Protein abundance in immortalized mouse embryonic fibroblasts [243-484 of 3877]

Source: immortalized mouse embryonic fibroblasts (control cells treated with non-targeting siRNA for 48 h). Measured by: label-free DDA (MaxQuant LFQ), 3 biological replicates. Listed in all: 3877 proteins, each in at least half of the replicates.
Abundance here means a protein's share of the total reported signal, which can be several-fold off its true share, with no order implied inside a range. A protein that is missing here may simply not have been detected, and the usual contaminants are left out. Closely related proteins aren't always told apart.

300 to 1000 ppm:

Abce1
Abcf2
Acaca
Acat2
Aco2
Actr3
Adsl
Aldh18a1
Anp32a
Ap2b1
Apex1
Arf1/Arf3
Arpc1b
Atp1a1
Banf1
Canx
Capn2
Caprin1
Cavin1
Cdc37
Cdk1
Chd4
Ckap4
Ckap5
Clic1
Cnn2
Copb1
Copb2
Copg1
Cs
Csde1
Csnk2a1
Csrp1
Cstb
Ctnnd1
Ctps1
Ctsb
Cttn
Cul4b
Cyb5r3
Dars1
Ddx1
Ddx17
Ddx6
Dhx15
Dnaja1
Dnaja2
Dnmt1
Dpp3
Dpysl2
Dynll2
Eef1b
Eftud2
Eif2s1
Eif2s2
Eif3d
Eif3e
Eif3i
Eif3l
Eif3m
Eif4a3
Eif4b
Eif4h
Eif5b
Elavl1
Eloc
Epb41l2
Epb41l3
Ezr
Fbl
Fdps
Fn1
G3bp2
G6pdx
Gart
Gcn1
Gnb2
Got2
Gspt1
Gsto1
H1-4
Hcfc2
Hdac1
Hnrnpab
Hnrnpc
Hnrnpd
Hspe1
Huwe1
Hyou1
Ide
Ipo7
Kars1
Khdrbs1
Khsrp
Kif5b
Kpna2
Kpna3
Lap3
Lrp1
Lrrc59
Lta4h
Map4
Mapk1
Mars1
Matr3
Mcm2
Mcm3
Mcm4
Mcm5
Mcm6
Mcm7
Mtap
Mthfd1
Myof
Naa15
Naca
Nap1l1
Nasp
Nop56
Nsfl1c
Nudc
Nup155
Paics
Pcbp2
Pcna
Pdcd6ip
Pdia4
Pdia6
Pdlim1
Pds5a
Pebp1
Pfas
Pfkl
Pnp
Ppa1
Ppid
Ppp2ca
Prdx2
Prkcsh
Prmt1
Prpf19
Psap
Psma1
Psma3
Psma5
Psma6
Psma7
Psmb1
Psmc1
Psmc2
Psmc3
Psmc4
Psmc5
Psmc6
Psmd1
Psmd12
Psmd13
Psmd3
Psmd6
Psme1
Ptbp1
Ptges3
Ptma
Qars1
Ranbp1
Ranbp2
Rangap1
Rbm3
Rdx
Rhoa
Rnf213
Rnh1
Rpl11
Rpl13
Rpl17
Rpl18
Rpl22
Rpl23
Rpl26
Rpl27a
Rpl28
Rpl34
Rpl35
Rpl35a
Rpl9
Rplp1
Rpn1
Rps15a
Rps19
Rps20
Rps23
Rps25
Rps28
Rrbp1
Rtcb
Ruvbl1
S100a10
Septin11
Septin7
Serpinb6
Sf3b1
Sf3b3
Skp1
Smarca5
Smarcc1
Smc1a
Smc3
Smc4
Sod1
Srm
Srrm2
Srsf1
Srsf2
Ssb
Ssrp1
Stmn1
Strap
Supt16h
Syncrip
Thrap3
Tmpo
Tnpo1
Top2a
Tp53
Tpm3
Tpp2
Tpr
Trim28
Ttll12
Tuba1a/Tuba3a
Tubb6
Txndc5
Txnl1
Ubap2l
Ube2n
Uggt1
Upf1
Xpo1
Yars1
Ywhab
Ywhaq
Zyx